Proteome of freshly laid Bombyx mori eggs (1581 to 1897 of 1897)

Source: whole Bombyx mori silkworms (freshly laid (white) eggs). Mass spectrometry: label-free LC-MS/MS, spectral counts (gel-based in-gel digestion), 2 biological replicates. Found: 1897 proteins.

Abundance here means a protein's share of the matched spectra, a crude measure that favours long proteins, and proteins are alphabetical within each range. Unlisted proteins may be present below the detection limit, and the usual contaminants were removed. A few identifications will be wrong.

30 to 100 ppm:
Mobility group protein 1B (100101161); Trypsin-like protease (100101175); Modifier of mdg4 (100127127); Cytochrome b-c1 complex subunit Rieske, mitochondrial (100134921); Antennal binding protein (100134928); RRM domain-containing protein (100146101); Mini-chromosome maintenance complex-binding protein (100286771); Similar to poly(A)-specific ribonuclease, PARN (100301509); DnaJ-10 (100302622); Ras-related GTP-binding protein C (100379191); Cyclin-dependent kinase 7 (100379321); RING-type E3 ubiquitin transferase (100862840).
Ubiquitin-like domain-containing CTD phosphatase 1 (101735460); Integrator complex subunit 11 (101735470); Anamorsin homolog (101735486); DNA polymerase (101735729); thioredoxin-dependent peroxiredoxin (101735759); Cyclin-Q (101735856); Tetraspanin (101735959); Nudix hydrolase domain-containing protein (101736441); Replication factor C subunit 1 (101736557); BTB domain-containing protein (101737144); Glycine cleavage system H protein (101737703); Mitochondrial fission 1 protein (101738081).
Bacterial surface antigen (D15) domain-containing protein (101738224); Major facilitator superfamily (MFS) profile domain-containing protein (101738278); PAT complex subunit CCDC47 (101738481); Calponin-homology (CH) domain-containing protein (101738621); DnaJ-19 (101738661); Histone H2A (101738772); ABC transporter domain-containing protein (101738887); NADH dehydrogenase [ubiquinone] 1 alpha subcomplex subunit 12 (101739119); Sedoheptulokinase (101739194); CAAX prenyl protease (101739205); MICOS complex subunit MIC19 (101739222); NADH dehydrogenase [ubiquinone] 1 beta subcomplex subunit 9 (101739528).
30K protein 16 (101739675); NADH dehydrogenase [ubiquinone] 1 beta subcomplex subunit 11, mitochondrial (101739775); Ubiquilin-4 (101740241); UDP-glucose 6-dehydrogenase (101740272); MHD domain-containing protein (101740461); DNA repair protein XRCC4 (101740898); Uridine diphosphate glucose pyrophosphatase NUDT14 (101741144); AD domain-containing protein (101742083); GB1/RHD3-type G domain-containing protein (101742225); rRNA 2'-O-methyltransferase fibrillarin (101742289); Renin receptor (101742360); Methylosome subunit pICln (101742580).
DNA primase large subunit (101743127); Golgi SNAP receptor complex member 1 (101743225); Sinuous (101743364); Serine palmitoyltransferase 1 (101743445); Trafficking protein particle complex subunit 5 (101743795); Uncharacterized protein (101744608); Cation-dependent mannose-6-phosphate receptor (101744659); NADH dehydrogenase [ubiquinone] 1 alpha subcomplex subunit 10, mitochondrial (101745480); RWD domain-containing protein (101745778); RCC1-like domain-containing protein (101745928); RNA helicase (101746103); Very-long-chain (3R)-3-hydroxyacyl-CoA dehydratase (101746115).
Uncharacterized protein (101746151); HIG1 domain-containing protein (101746217); Uncharacterized protein (101746245); Uncharacterized protein (101747151); RRM domain-containing protein (692349); LCP18 (692371); p23-like protein (692504); Acyl-CoA-binding protein (692574); cGMP-dependent protein kinase (692605); beta-glucosidase (692627); Serpin-4A (692644); Star (692676).
non-specific serine/threonine protein kinase (692728); Troponin I (692734); DnaJ domain-containing protein (692804); Muscle LIM protein (692826); Trafficking protein particle complex subunit (692860); Peptidyl-prolyl cis-trans isomerase (692862); ER lumen protein-retaining receptor (692878); Mannose-P-dolichol utilization defect 1 protein homolog (692905); Thioredoxin family Trp26 (692914); Protein-L-isoaspartate O-methyltransferase (692947); N-acetyl-glucosamine-6-phosphate isomerase (692994); Pyridoxal phosphate homeostasis protein (693086).
Tetraspanin (693101); Ras-related protein Rab-8A (732877); Septin (732880); Salivary secreted ribonuclease (732881); UMP-CMP kinase (732890); t-SNARE coiled-coil homology domain-containing protein (732925); Preimplantation protein (732938); Small nuclear ribonucleoprotein Sm D1 (732940); 3-hydroxyacyl-CoA dehydrogenase (732951); Phenoloxidase-activating factor 2 (732952); Prefoldin subunit 3 (732997); Ubiquitin thioesterase OTU (733039).
Protein transport protein Sec61 subunit beta (733070); Peptidyl-prolyl cis-trans isomerase (733108); Epidermal retinal dehydrogenase (733110); 60S ribosomal protein L7/l12 (733111); Actin-related protein 2/3 complex subunit 3 (751839); Translocon-associated protein subunit alpha (778461); Uncharacterized protein (778506); Neurochondrin-like protein (A0A8R1WEC6); Ubiquitin-fold modifier 1 (A0A8R1WF27); Protein FAM114A2 (A0A8R1WFB5); beta-glucosidase (A0A8R1WFE2); PABS domain-containing protein (A0A8R1WG68).
Lethal giant larvae homologue 2 domain-containing protein (A0A8R1WGK2); Rab3 GTPase-activating protein regulatory subunit (A0A8R1WGM5); RRM domain-containing protein (A0A8R1WGM9); Pre-mRNA-processing factor 19 (A0A8R1WH92); DFDF domain-containing protein (A0A8R1WHA7); SUI1 domain-containing protein (A0A8R1WHY6); (3R)-3-hydroxyacyl-CoA dehydrogenase (A0A8R1WIH7); Ommochrome-binding protein (A0A8R1WIS7); Nucleoporin Nup54 (A0A8R1WIT6); mRNA-decapping enzyme C-terminal domain-containing protein (A0A8R1WIW8); CTLH domain-containing protein (A0A8R1WJ95); Sidoreflexin (A0A8R1WJR2).
type I protein arginine methyltransferase (A0A8R1WJW7); ADP-ribosylation factor (A0A8R1WK88); ADP-ribosylation factor-like protein 1 (A0A8R1WKN2); Nucleoporin Nup159/Nup146 N-terminal domain-containing protein (A0A8R1WKP7); Uroporphyrinogen-III synthase (A0A8R1WKT2); TNFR-Cys domain-containing protein (A0A8R1WKT9); Glutamine-dependent NAD(+) synthetase (A0A8R1WL10); Transmembrane protein 184B (A0A8R1WL24); Rab GTPase-activating protein 1-like (A0A8R1WL26); Uncharacterized protein (A0A8R1WL49); Dymeclin (A0A8R1WLK8); Adenylosuccinate lyase (A0A8R1WLQ0).
TGF-beta family profile domain-containing protein (A0A8R1WLT1); Transcriptional coactivator p15 (PC4) C-terminal domain-containing protein (A0A8R1WMP6); CSD domain-containing protein (A0A8R1WNZ1); Cytosolic Fe-S cluster assembly factor NUBP2 homolog (A0A8R1WP51); Gamma-soluble NSF attachment protein (A0A8R1WPC6); Cytosolic Fe-S cluster assembly factor NUBP1 homolog (A0A8R1WPW3); BCL-6 corepressor (A0A8R1WQL1); DNA mismatch repair proteins mutS family domain-containing protein (A0A8R1WRF2); proline--tRNA ligase (A0A8R2AH75); Protease inhibitor (A0A8R2AHC9); Inosine/uridine-preferring nucleoside hydrolase domain-containing protein (A0A8R2AIL6); Uncharacterized protein (A0A8R2AJ32).
N-acetylneuraminate lyase (A0A8R2AJ50); Reactive oxygen species modulator 1 (A0A8R2AJD3); Eukaryotic translation initiation factor 2A (A0A8R2AJV1); Uncharacterized protein (A0A8R2AK65); RING-type domain-containing protein (A0A8R2AK71); Cleavage and polyadenylation specificity factor subunit 6 (A0A8R2AKC5); CDGSH iron-sulfur domain-containing protein 2 homologue (A0A8R2AKM5); WD repeat domain phosphoinositide-interacting protein 3 (A0A8R2AKN8); Iron-sulfur clusters transporter ABCB7, mitochondrial (A0A8R2AKP8); HMG box domain-containing protein (A0A8R2AKY3); Uncharacterized protein (A0A8R2ALN4); Laminin subunit gamma-1 (A0A8R2ALQ3).
AP complex mu/sigma subunit domain-containing protein (A0A8R2ALS5); Arrestin C-terminal-like domain-containing protein (A0A8R2ALU9); Ribosomal RNA-processing protein 43 (A0A8R2ALX0); Ubiquitin-conjugating enzyme E2 H (A0A8R2AMB8); Uncharacterized protein (A0A8R2AMI4); U6 snRNA-associated Sm-like protein LSm2 (A0A8R2AMP9); C3H1-type domain-containing protein (A0A8R2AMY3); Proton-coupled zinc antiporter SLC30A9, mitochondrial (A0A8R2AMZ3); CAF1B/HIR1 beta-propeller domain-containing protein (A0A8R2AN29); Pre-mRNA polyadenylation factor Fip1 domain-containing protein (A0A8R2ANE5); O-acyltransferase (A0A8R2ANF3); 5'-nucleotidase domain-containing protein 3 (A0A8R2ANL9).
Elongator complex protein 3 (A0A8R2ANS5); Salivary secreted peptide (A0A8R2APW2); Cystinosin homolog (A0A8R2APX6); Targeting protein for Xklp2 (A0A8R2AQ81); Suppressor of forked domain-containing protein (A0A8R2AQA7); CDC20/Fizzy WD40 domain-containing protein (A0A8R2AQB0); Phosphotransferase (A0A8R2AQC3); Protein slender lobes (A0A8R2AR09); Major facilitator superfamily (MFS) profile domain-containing protein (A0A8R2AR35); RRM domain-containing protein (A0A8R2ARG4); Transmembrane 9 superfamily member (A0A8R2ARY1); RNA 3'-terminal phosphate cyclase (A0A8R2ARZ7).
Polypeptide N-acetylgalactosaminyltransferase (A0A8R2ASH0); Protein unzipped (A0A8R2ATJ1); furin (A0A8R2ATL2); NADP-dependent oxidoreductase domain-containing protein (A0A8R2AVL1); Mitotic spindle assembly checkpoint protein MAD1 (A0A8R2AXW1); CULT domain-containing protein (A0A8R2C4X4); E3 ubiquitin-protein ligase (A0A8R2C6C5); C-terminal-binding protein (A0A8R2C6E3); Nucleoporin Nup58 (A0A8R2C6J3); Protein arginine N-methyltransferase (A0A8R2C792); Peptidase M14 domain-containing protein (A0A8R2C7K6); Band 7 domain-containing protein (A0A8R2C8Q1).
Armadillo segment polarity protein (A0A8R2C9X5); Protein DEK (A0A8R2DK12); Tudor domain-containing protein 1 (A0A8R2DK79); ER membrane protein complex subunit 1 (A0A8R2DKQ9); Beta-lactamase-like protein 2 homolog (A0A8R2DLQ9); Protein VAC14 homolog (A0A8R2DLS1); C-CAP/cofactor C-like domain-containing protein (A0A8R2DM62); Palmitoyl-protein thioesterase 1 (A0A8R2DMR5); Uncharacterized protein (A0A8R2DMX3); Uncharacterized protein (A0A8R2DN62); Tyrosine-protein phosphatase non-receptor type 9 (A0A8R2G9H2); Insulin-degrading enzyme (A0A8R2G9J9).
Ras GTPase-activating-like protein IQGAP1 (A0A8R2G9Q5); Mitochondrial import inner membrane translocase subunit TIM50 (A0A8R2GAE2); Tight junction protein ZO-1-like (A0A8R2GAN4); SWI/SNF complex subunit SMARCC2 (A0A8R2GAP4); TM7S3/TM198-like domain-containing protein (A0A8R2GER2); Uncharacterized protein (A0A8R2HQK2); Alpha-N-acetylglucosaminidase (A0A8R2HRE7); Cytochrome b5 heme-binding domain-containing protein (A0A8R2HRS5); Deoxyribonuclease TATDN1 (A0A8R2HUC3); RRM domain-containing protein (A0A8R2LUW9); AH domain-containing protein (A0A8R2LVB7); PAS domain-containing serine/threonine-protein kinase (A0A8R2LVH4).
Protein zwilch (A0A8R2LVN5); HEAT repeat-containing protein 5B (A0A8R2LWG1); Guanine nucleotide-binding protein-like 1 (A0A8R2LXV7); Reticulon-like protein (A0A8R2M013); NADH dehydrogenase [ubiquinone] 1 subunit C2 (A0A8R2M092); Aldehyde dehydrogenase domain-containing protein (A0A8R2M0F4); J domain-containing protein (A0A8R2M1M0); Transmembrane protein 70 homolog, mitochondrial (A0A8R2M229); Uncharacterized protein (A0A8R2M2C5); Uncharacterized protein (A0A8R2M2X7); Uncharacterized protein (A0A8R2M3P1); Peptide-N(4)-(N-acetyl-beta-glucosaminyl)asparagine amidase (A0A8R2M3U6).
BTB domain-containing protein (A0A8R2M461); Vacuolar protein sorting-associated protein 28 homolog (A0A8R2M4U0); Myeloid leukemia factor (A0A8R2M4W4); Protein bicaudal D (A0A8R2M4Z0); DNA ligase (A0A8R2M5Q8); Vacuolar protein sorting-associated protein 11 homolog (A0A8R2M667); Interferon-related developmental regulator 2 (A0A8R2M6I8); Transforming acidic coiled-coil-containing protein C-terminal domain-containing protein (A0A8R2M7A6); ATP-dependent Clp protease proteolytic subunit (A0A8R2M806); Molybdenum cofactor biosynthesis protein C (A0A8R2M8T3); Transcription termination factor 2 (A0A8R2M9A6); protein O-GlcNAcase (A0A8R2MAH1).
Ras suppressor protein 1 (A0A8R2QTN7); Ubiquitin conjugation factor E4 A (A0A8R2QUK8); Hemolin (A0A8R2QV10); Myosin-IB (A0A8R2QVR5); Exportin-1/Importin-beta-like domain-containing protein (A0A8R2QW46); CTLH domain-containing protein (A0A8R2QW85); Uncharacterized protein (A0A8R2QWB4); AAA+ ATPase domain-containing protein (A0A8R2QWI5); Uncharacterized protein (A0A8R2QWQ3); AB hydrolase-1 domain-containing protein (A0A8R2QWU1); K Homology domain-containing protein (A0A8R2QXC4); Microsomal glutathione S-transferase 1 (A0A8R2QXT0).
DNA repair endonuclease XPF (A0A8R2R0C7); Kelch-like protein diablo (A0A8R2R184); Uncharacterized protein (A0A8R2R1M0); acid phosphatase (A0A8R2R1M9); ubiquitinyl hydrolase 1 (A0A8R2R1Q9); Disks large 1 tumor suppressor protein (A0A8R2R2Q8); Uncharacterized protein (A0A8R2R3J1); RRM domain-containing protein (A0A8R2R432); Ataxin-10 (A0A8R2R4B9); 1-phosphatidylinositol 4-kinase (A0A8R2R4Y4); protein disulfide-isomerase (A0A8R2R5B0); Rho-GAP domain-containing protein (A0A8R2R5H6).
BRCA1-associated ATM activator 1 (A0A8R2R5Q8); Bromodomain adjacent to zinc finger domain protein 1A (A0A8R2R5V2); Epidermal growth factor receptor substrate 15-like 1 (A0A8R2R5Y4); PX domain-containing protein (A0A8R2R6D4); GPN-loop GTPase (A0A8R2R6J5); Ubiquitin carboxyl-terminal hydrolase (A0A8R2R7H0); Protein stunted-like (A0A8R2R833); Protein Skeletor (A0A8R2RB11); ATP synthase subunit a (ATP6); Aurora kinase (Aurora-B); non-specific serine/threonine protein kinase (B4YQA2); BCP inhibitor (bcpi).
Bm-ok protein (Bm-ok); Chorion early B (BmCho-103); Chorion early B (BmCho-112); Chorion HcB (BmCho-47); Chorion class B (BmCho-92); alpha-glucosidase (BmMal2); Pleiotrophin-like protein (Bmmiple); Putative cuticle protein (BmorCPH30); NAD-dependent deacetylase sirtuin 2 homolog (BmSirt2); Juvenile hormone binding protein (ce0330); Cytochrome c oxidase subunit 3 (COIII); Ubiquinone biosynthesis O-methyltransferase, mitochondrial (coq3).
Putative cuticle protein CPH41 (CPH41); Chorion early B (ErB.2); Fibroin light chain (FIBL); Glycerol-3-phosphate dehydrogenase (Gpd); 3-hydroxyisobutyrate dehydrogenase (Hibadh); IGF-like peptide (IGFLP); Carboxylic ester hydrolase (JHE); U6 snRNA-associated Sm-like protein LSm1 (LSM1); U6 snRNA-associated Sm-like protein LSm3 (LSM3); Molybdopterin synthase catalytic subunit (Mocs2); Outer kinetochore Nuf2 (NUF2); Chymotrypsin inhibitor SCI-III (P07481).
Chymotrypsin inhibitor SCI-I (P10831); Pyridoxine/pyridoxamine 5'-phosphate oxidase (PNPO); Presenilin (ps); Tropomyosin-1 (Q1HPU0); Ubiquitin-related modifier 1 homolog (Q1HQ10); Phenoloxidase subunit 2 (Q27452); small monomeric GTPase (Q2F5M0); Fumarylacetoacetate hydrolase isoform A (Q2F601); Surfeit 4-like protein (Q2F649); CLIP domain-containing serine protease HP8 (Q2VG86); Reverse transcriptase (Q5K671); CCR4-NOT transcription complex subunit 9 (rcd1).
Large ribosomal subunit protein P2 (RpP2); 40S ribosomal protein S24 (RpS24); Actin-related protein 2/3 complex subunit (sop2); Sequestosome-1 (SQSTM1); Signal recognition particle 54 kDa protein (SRP54).